Title: MT-ND1 NADH-ubiquinone oxidoreductase chain 1 in Gallus gallus

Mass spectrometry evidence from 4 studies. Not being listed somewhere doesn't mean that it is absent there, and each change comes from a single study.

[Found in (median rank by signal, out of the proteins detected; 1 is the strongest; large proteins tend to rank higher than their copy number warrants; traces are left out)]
- brain	#1100 of 6300 (1 study)
- liver	#1400 of 5300 (1 study)
- DT40 cells	#2500 of 4100 (1 study)
- midbrain	#3800 of 5800 (1 study)